Ctsd (Peptidase A1 domain-containing protein) in Cavia porcellus

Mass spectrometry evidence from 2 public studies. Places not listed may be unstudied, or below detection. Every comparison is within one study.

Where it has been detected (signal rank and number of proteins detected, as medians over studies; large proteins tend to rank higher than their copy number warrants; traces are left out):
retina | #410 of 6600 (1 study)
choroid | #450 of 6700 (1 study)
cochlea | #300 of 1300 (1 study)
sclera | #880 of 6100 (1 study)